## CELE_R09F10.1 – Papain family cysteine protease, Caenorhabditis elegans

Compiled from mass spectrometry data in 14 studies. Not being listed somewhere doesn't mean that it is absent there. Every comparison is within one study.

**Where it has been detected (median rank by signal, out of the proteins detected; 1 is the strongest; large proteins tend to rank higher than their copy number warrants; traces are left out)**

• intestine	#990 of 2100 (1 study)
• whole body	#2700 of 5100 (4 studies, 2500 to 2900)
• larva	#2200 of 3300 (1 study)
• whole organism	#2800 of 5100 (3 studies, 1900 to 3400)
• young adult	#2900 of 5200 (2 studies, 2400 to 3400)
• whole animal	#2900 of 5000 (3 studies, 2400 to 3200)

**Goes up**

• day 5 vs day 1 of adulthood, wild type, in whole adult C. elegans worms: 2.1× (n=4)
• daf-2(e1370) vs wild type, both at day 15 of adulthood, in whole adult C. elegans worms: 1.8× (n=4)

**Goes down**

• ufd-3 mutant vs wild type, in whole Caenorhabditis elegans worms: 1.6× (n=3)
• cisplatin (300 ug/ml, 6 h) vs untreated, in 1-day-old adult Caenorhabditis elegans wild-type worms: 1.4× (n=4)

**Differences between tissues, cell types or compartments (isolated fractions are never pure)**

• gonad vs intestine, single-worm tissue, in Caenorhabditis elegans: 16× lower (n=6)
• gonad vs intestine, tissue pooled from five worms, in Caenorhabditis elegans: 31× lower (n=4)
• gonad vs intestine, in Caenorhabditis elegans: quantified only in intestine (n=3)